## RELA proto-oncogene, NF-kB subunit (RELA) in Sus scrofa [A0A286ZJ10]

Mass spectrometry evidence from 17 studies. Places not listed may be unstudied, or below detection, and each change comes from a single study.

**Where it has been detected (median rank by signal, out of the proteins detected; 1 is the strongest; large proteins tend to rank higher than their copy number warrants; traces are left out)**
• peripheral blood mononuclear cells [rank 860 of 2800 (1 study)]
• IPEC-J2 cells [rank 960 of 2000 (1 study)]
• endometrium [rank 1600 of 5100 (1 study)]
• anterior pituitary cells [rank 1800 of 6400 (1 study)]
• artery [rank 1000 of 2100 (1 study)]
• IPEC-J2 cells (Sus scrofa with Salmonella enterica) [rank 1100 of 2100 (1 study)]
• pancreatic ductal organoids [rank 2300 of 8300 (1 study)]
• liver [rank 1900 of 5600 (1 study)]
• lung [rank 2100 of 6100 (1 study)]
• lung [rank 1900 of 4600 (1 study)]
• pituitary gland [rank 2400 of 6400 (1 study)]
• duodenum [rank 1800 of 3500 (1 study)]
• airway leukocytes [rank 1500 of 2400 (1 study)]
• right ventricle [rank 2200 of 5000 (1 study)]
• cecum [rank 1900 of 3500 (1 study)]
• left ventricle [rank 2300 of 5000 (1 study)]
• right atrium [rank 2400 of 5200 (1 study)]
• left atrium [rank 2400 of 5200 (1 study)]
• pancreas [rank 2800 of 6500 (2 studies, 2600 to 2900)]
• longissimus dorsi muscle [rank 2700 of 5100 (1 study)]
• caudate nucleus [rank 3100 of 5100 (1 study)]

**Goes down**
• longissimus dorsi muscle of small-body Lijiang pigs; 6 months vs 0 months old, small-body Lijiang pigs: 1.5× (n=3)